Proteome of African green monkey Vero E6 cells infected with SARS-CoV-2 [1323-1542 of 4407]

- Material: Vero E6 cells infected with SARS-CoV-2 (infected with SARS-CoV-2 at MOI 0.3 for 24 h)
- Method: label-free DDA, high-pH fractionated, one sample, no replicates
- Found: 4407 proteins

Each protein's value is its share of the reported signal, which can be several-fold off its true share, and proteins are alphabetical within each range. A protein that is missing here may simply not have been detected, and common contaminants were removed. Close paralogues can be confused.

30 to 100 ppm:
Gene	Protein id	Name
A0A0D9QY57	A0A0D9QY57	Fip1 domain-containing protein
A0A0D9QZR7	A0A0D9QZR7	DnaJ homolog subfamily A member 2
A0A0D9R4B8	A0A0D9R4B8	Multifunctional methyltransferase subunit TRM112-like protein
A0A0D9R6J8	A0A0D9R6J8	Uncharacterized protein
A0A0D9R8P8	A0A0D9R8P8	SAP domain-containing protein
A0A0D9R8T8	A0A0D9R8T8	Mago homolog B, exon junction complex subunit
A0A0D9RL54	A0A0D9RL54	MICOS complex subunit
A0A0D9RLE5	A0A0D9RLE5	FABP domain-containing protein
A0A0D9S3Y0	A0A0D9S3Y0	Methyltransf_25 domain-containing protein
A0A0D9S5T5	A0A0D9S5T5	Myosin_tail_1 domain-containing protein
A0A0D9S958	A0A0D9S958	Ribosomal protein L37a
A0A0D9SAE8	A0A0D9SAE8	SET nuclear proto-oncogene
A0A0D9SC51	A0A0D9SC51	Ribosomal protein L32
A0A0D9SD64	A0A0D9SD64	CSP domain-containing protein
ABR	A0A0D9RNP0	ABR activator of RhoGEF and GTPase
ACADS	A0A0D9S4L4	Acyl-CoA dehydrogenase short chain
ACOT9	A0A0D9RPJ3	Acyl-CoA thioesterase 9
ACSL3	A0A0D9R608	Acyl-CoA synthetase long chain family member 3
ADRM1	A0A0D9RTD5	Adhesion regulating molecule 1
AGL	A0A0D9S6N5	Amylo-alpha-1, 6-glucosidase, 4-alpha-glucanotransferase
AGTRAP	A0A0D9S8L8	Angiotensin II receptor associated protein
AKAP12	A0A0D9RP66	A-kinase anchoring protein 12
AKR1C1	A0A0D9RNA1	Aldo-keto reductase family 1 member C1
ALCAM	A0A0D9R1U7	Activated leukocyte cell adhesion molecule
ALDH16A1	A0A0D9S3R2	Aldehyde dehydrogenase family 16 member A1
ANK3	A0A0D9R4V4	Ankyrin 3
ARFGAP2	A0A0D9R064	ADP ribosylation factor GTPase activating protein 2
ARFGAP3	A0A0D9R008	ADP ribosylation factor GTPase activating protein 3
ARL2	A0A0D9R5D2	ADP ribosylation factor like GTPase 2
ARL3	A0A0D9QZC8	ADP ribosylation factor like GTPase 3
ARL8B	A0A0D9RES0	ADP ribosylation factor like GTPase 8B
ATP5F1E	A0A0D9RSU6	ATP synthase F1 subunit epsilon
ATP6V0D1	A0A0D9QV75	V-type proton ATPase subunit
BAIAP2	A0A0D9S4E8	BAI1 associated protein 2
BCAM	A0A0D9S1Q3	Basal cell adhesion molecule (Lutheran blood group)
BCCIP	A0A0D9QWT9	BRCA2 and CDKN1A interacting protein
BSG	A0A0D9RKP4	Basigin (Ok blood group)
BTF3L4	A0A0D9S7A5	Transcription factor BTF3
C12orf10	A0A0D9QZM4	Chromosome 12 open reading frame 10
C7orf50	A0A0D9RY93	Chromosome 7 open reading frame 50
CARS	A0A0D9RB19	Cysteinyl-tRNA synthetase
CBX1	A0A0D9S3Q7	Chromobox 1
CCAR1	A0A0D9R5M1	Cell division cycle and apoptosis regulator 1
CD2BP2	A0A0D9R190	CD2 cytoplasmic tail binding protein 2
CETN2	A0A0D9R3S7	Centrin 2
CHMP2A	A0A0D9S6F1	Charged multivesicular body protein 2A
Chsa-B	A0A0K2ZAI7	MHC class I protein
CLPX	A0A0D9RK02	Caseinolytic mitochondrial matrix peptidase chaperone subunit
CLUH	A0A0D9RMR8	Clustered mitochondria protein homolog
CMAS	A0A0D9R6D5	Cytidine monophosphate N-acetylneuraminic acid synthetase
CNOT1	A0A0D9QXG4	CCR4-NOT transcription complex subunit 1
CNPY3	A0A0D9RGG3	Canopy FGF signaling regulator 3
CNPY4	A0A0D9RZ34	Canopy FGF signaling regulator 4
COL4A1	A0A0D9RY12	Collagen type IV alpha 1 chain
COPS2	A0A0D9RE31	COP9 signalosome subunit 2
COX5B	A0A0D9RXI1	Cytochrome c oxidase subunit 5B
CPPED1	A0A0D9R746	Calcineurin like phosphoesterase domain containing 1
CPSF1	A0A0D9R822	Cleavage and polyadenylation specific factor 1
CRK	A0A0D9RNL4	CRK proto-oncogene, adaptor protein
CSNK2A2	A0A0D9QXL1	Casein kinase 2 alpha 2
CTNNBL1	A0A0D9RMN2	DUF1716 domain-containing protein
CTSA	A0A0D9RQ15	Carboxypeptidase
DAB2	A0A0D9RWJ1	DAB adaptor protein 2
DDAH2	A0A0D9R8J6	Dimethylarginine dimethylaminohydrolase 2
DDX18	A0A0D9RVB2	RNA helicase
DDX54	A0A0D9S421	ATP-dependent RNA helicase DDX54
DNAJB1	A0A0D9R1Y1	DnaJ heat shock protein family (Hsp40) member B1
DNAJC13	A0A0D9RDU4	DnaJ heat shock protein family (Hsp40) member C13
DPP7	A0A0D9RVB6	Dipeptidyl peptidase 7
DSG2	A0A0D9RZ41	Desmoglein 2
DYNC1LI1	A0A0D9RB03	Dynein light intermediate chain
DYNC1LI2	A0A0D9QX75	Dynein light intermediate chain
EBNA1BP2	A0A0D9S7J8	EBNA1 binding protein 2
EEA1	A0A0D9QUQ1	Early endosome antigen 1
EIF2S2	A0A0D9RI83	Eukaryotic translation initiation factor 2 subunit beta
EIF3L	A0A0D9R3K0	Eukaryotic translation initiation factor 3 subunit L
EIF4A2	A0A0D9RA46	Eukaryotic translation initiation factor 4A2
EPB41L1	A0A0D9RCE7	Erythrocyte membrane protein band 4.1 like 1
ERAP1	A0A0D9RPA4	Aminopeptidase
ERC1	A0A0D9RGW0	ELKS/RAB6-interacting/CAST family member 1
ERH	A0A0D9RKV5	Enhancer of rudimentary homolog
ERMP1	A0A0D9R974	Endoplasmic reticulum metallopeptidase 1
EWSR1	A0A0D9RBS5	EWS RNA binding protein 1
FAM107B	A0A0D9RKV9	Family with sequence similarity 107 member B
FAM49B	A0A0D9RCJ9	Family with sequence similarity 49 member B
FAM98B	A0A0D9R4G1	Family with sequence similarity 98 member B
FEN1	A0A0D9R2B2	Flap endonuclease 1
FKBP15	A0A0D9RIZ3	Peptidylprolyl isomerase
FOXK1	A0A0D9RYH5	Forkhead box K1
GAL3ST4	A0A0D9RZ50	Galactose-3-O-sulfotransferase 4
GAMT	A0A0D9RI81	Guanidinoacetate N-methyltransferase
GBA	A0A0D9S589	Glucosylceramidase
GLDC	A0A0D9R9E5	Glycine cleavage system P protein
GNA13	A0A0D9QVL0	G protein subunit alpha 13
GNAS	A0A0D9RSS3	Guanine nucleotide-binding protein G(s) subunit alpha
GNL3	A0A0D9RLI9	G protein nucleolar 3
GOLGB1	A0A0D9R4M0	Golgin B1
GPC4	A0A0D9R633	Glypican 4
GPD2	A0A0D9RTU2	Glycerol-3-phosphate dehydrogenase
GPNMB	A0A0D9RNB6	Glycoprotein nmb
GRB2	A0A0D9QXH8	Growth factor receptor bound protein 2
GRSF1	A0A0D9QXT8	G-rich RNA sequence binding factor 1
GTPBP4	A0A0D9RNP3	Nucleolar GTP-binding protein 1
H2AFY2	A0A0D9R7A8	Core histone macro-H2A
HSPA4L	A0A0D9S0P8	Heat shock protein family A (Hsp70) member 4 like
IDE	A0A0D9R2L5	Insulin degrading enzyme
IGF2R	A0A0D9RIZ6	Insulin like growth factor 2 receptor
IK	A0A0D9RJT6	IK cytokine
IMPA1	A0A0D9RLC0	Inositol-1-monophosphatase
INTS7	A0A0D9RS77	Integrator complex subunit 7
IPO9	A0A0D9RNH9	Importin 9
ITPR3	A0A0D9RBA7	Inositol 1,4,5-trisphosphate receptor type 3
LAMP1	A0A0D9RXY1	Lysosomal associated membrane protein 1
LARS2	A0A0D9RUW4	Leucyl-tRNA synthetase 2, mitochondrial
LGALS3BP	A0A0D9S488	Galectin 3 binding protein
LPP	A0A0D9R9R4	LIM domain containing preferred translocation partner in lipoma
LSM2	A0A0D9R8W6	U6 snRNA-associated Sm-like protein LSm2
MCCC1	A0A0D9RLA4	Methylcrotonoyl-CoA carboxylase 1
MIA3	A0A0D9RTM9	MIA SH3 domain ER export factor 3
MRPL12	A0A0D9S4L5	Mitochondrial ribosomal protein L12
MRPL39	A0A0D9R9A5	Mitochondrial ribosomal protein L39
MRPL4	A0A0D9R4U0	Mitochondrial ribosomal protein L4
MRPS22	A0A0D9RFG6	Mitochondrial ribosomal protein S22
MTX2	A0A0D9RPK1	Metaxin 2
MYBBP1A	A0A0D9RL55	MYB binding protein 1a
MYO1D	A0A0D9R221	Myosin ID
NAE1	A0A0D9QX61	NEDD8-activating enzyme E1 regulatory subunit
NAPA	A0A0D9S2L0	NSF attachment protein alpha
NAT10	A0A0D9QZA6	RNA cytidine acetyltransferase
NCOA5	A0A0D9RQH5	Nuclear receptor coactivator 5
NDUFA10	A0A0D9R0Z4	NADH dehydrogenase [ubiquinone] 1 alpha subcomplex subunit 10, mitochondrial
NDUFA13	A0A0D9QYF9	NADH:ubiquinone oxidoreductase subunit A13
NDUFB10	A0A0D9RFP7	NADH:ubiquinone oxidoreductase subunit B10
NDUFB8	A0A0D9QZU4	NADH dehydrogenase [ubiquinone] 1 beta subcomplex subunit 8, mitochondrial
NIBAN1	A0A0D9RK90	Niban apoptosis regulator 1
NIF3L1	A0A0D9REM2	NIF3-like protein 1
NMRAL1	A0A0D9R9W0	NmrA like redox sensor 1
NSDHL	A0A0D9R3S3	NAD(P) dependent steroid dehydrogenase-like
NUCB2	A0A0D9QXP0	Nucleobindin 2
NUP107	A0A0D9QW68	Nuclear pore complex protein
NUP153	A0A0D9R5K0	Nucleoporin 153
NUP35	A0A0D9RJL0	Nucleoporin NUP53
NUTF2	A0A0D9QVC7	Nuclear transport factor 2
OAT	A0A0D9QWX7	Ornithine aminotransferase
OGDHL	A0A0D9RDJ1	Oxoglutarate dehydrogenase like
OLA1	A0A0D9RQA0	Obg like ATPase 1
OSBP	A0A0D9R198	Oxysterol-binding protein
OSBPL3	A0A0D9RNS4	Oxysterol-binding protein
P3H1	A0A0D9S7K5	Prolyl 3-hydroxylase 1
P4HA2	A0A0D9RMZ9	Prolyl 4-hydroxylase subunit alpha 2
PCF11	A0A0D9QUN2	PCF11 cleavage and polyadenylation factor subunit
PDLIM5	A0A0D9QVX0	PDZ and LIM domain 5
PDXDC1	A0A0D9R6W5	Pyridoxal dependent decarboxylase domain containing 1
PDXK	A0A0D9R6H2	Pyridoxal kinase
PEPD	A0A0D9QXB7	Peptidase D
PI4K2A	A0A0D9R0L1	Phosphatidylinositol 4-kinase type 2 alpha
PKP3	A0A0D9RFA5	Plakophilin 3
PLRG1	A0A0D9S1N3	Pleiotropic regulator 1
PLXNB2	A0A0D9QY09	Plexin B2
POLR2A	A0A0D9RGI5	DNA-directed RNA polymerase subunit
PQBP1	A0A0D9RL41	Polyglutamine binding protein 1
PREB	A0A0D9RB47	Prolactin regulatory element binding
PRKAR1A	A0A0D9QW57	Protein kinase cAMP-dependent type I regulatory subunit alpha
PRKCA	A0A0D9QVS7	Protein kinase C
PRMT5	A0A0D9RUB4	Protein arginine N-methyltransferase 5
PRPSAP1	A0A0D9QYB7	Phosphoribosyl pyrophosphate synthetase associated protein 1
PSME1	A0A0D9RUF7	Proteasome activator subunit 1
PSPH	A0A0D9RUB3	Phosphoserine phosphatase
PTGFRN	A0A0D9S642	Prostaglandin F2 receptor inhibitor
PTRH2	A0A0D9S9B4	Peptidyl-tRNA hydrolase 2
PUS7	A0A0D9RGJ0	Pseudouridine synthase 7
PYM1	A0A0D9QZ19	PYM homolog 1, exon junction complex associated factor
RAB5A	A0A0D9RBS9	RAB5A, member RAS oncogene family
RAD21	A0A0D9REV4	RAD21 cohesin complex component
RAE1	A0A0D9RSI5	Ribonucleic acid export 1
RALA	A0A0D9RRS7	RAS like proto-oncogene A
RBM15	A0A0D9S6H4	RNA binding motif protein 15
RBM47	A0A0D9RWW2	RNA binding motif protein 47
RDH11	A0A0D9RLD9	NADP-retinol dehydrogenase
RFC5	A0A0D9S4D2	Replication factor C subunit 5
RHOG	A0A0D9QW62	Ras homolog family member G
RPL10L	A0A0D9SDH3	Ribosomal protein L10 like
S100A1	A0A0D9S5N2	Protein S100
SACM1L	A0A0D9RUU7	SAC1 like phosphatidylinositide phosphatase
SART3	A0A0D9S2R8	Spliceosome associated factor 3, U4/U6 recycling protein
SCCPDH	A0A0D9R9T3	Saccharopine dehydrogenase (putative)
SCO2	A0A0D9SD61	SCO cytochrome c oxidase assembly protein 2
SEC16A	A0A0D9RTG0	Protein transport protein sec16
SEC24C	A0A0D9R977	SEC24 homolog C, COPII coat complex component
SEC61A1	A0A0D9R899	SEC61 translocon alpha 1 subunit
SERPINB6	A0A0D9R4D9	Serpin family B member 6
SH3GLB1	A0A0D9S6U4	SH3 domain containing GRB2 like, endophilin B1
SIRT5	A0A0D9R5A6	NAD-dependent protein deacylase sirtuin-5, mitochondrial
SLC16A3	A0A0D9S4V3	Solute carrier family 16 member 3
SLC4A2	A0A0D9R2Z3	Anion exchange protein
SLC4A4	A0A0D9QXT2	Anion exchange protein
SPATA20	A0A0D9QZH3	Spermatogenesis-associated protein 20
SRP54	A0A0D9RSS1	Signal recognition particle 54 kDa protein
SRSF11	A0A0D9S704	Serine and arginine rich splicing factor 11
STMN2	A0A0D9RLT7	Stathmin
STT3B	A0A0D9RB92	STT3 oligosaccharyltransferase complex catalytic subunit B
SYNPO	A0A0D9RG77	Synaptopodin
THEM4	A0A0D9S5R1	Thioesterase superfamily member 4
THUMPD1	A0A0D9R5I5	THUMP domain containing 1
TIAL1	A0A0D9QXH3	TIA1 cytotoxic granule associated RNA binding protein like 1
TIMM44	A0A0D9R732	Mitochondrial import inner membrane translocase subunit TIM44
TJP2	A0A0D9R7W9	Tight junction protein 2
TRIP10	A0A0D9RA59	Thyroid hormone receptor interactor 10
TSFM	A0A0D9QX45	Elongation factor Ts, mitochondrial
TSR1	A0A0D9RMV4	TSR1 ribosome maturation factor
TTLL12	A0A0D9QZY1	Tubulin tyrosine ligase like 12
UMPS	A0A0D9R5Z1	Uridine monophosphate synthetase
UQCRQ	A0A0D9RML3	Ubiquinol-cytochrome c reductase complex III subunit VII
USP39	A0A0D9RUJ5	Ubiquitin specific peptidase 39
VPS25	A0A0D9S1H2	Vacuolar protein sorting 25 homolog
VTA1	A0A0D9RWV7	Vesicle trafficking 1
VWA8	A0A0D9RYZ8	von Willebrand factor A domain containing 8
WASHC4	A0A0D9S2H4	WASH complex subunit 4
ZC3H15	A0A0D9RJE9	Zinc finger CCCH-type containing 15
ZNF326	A0A0D9S6S9	Zinc finger protein 326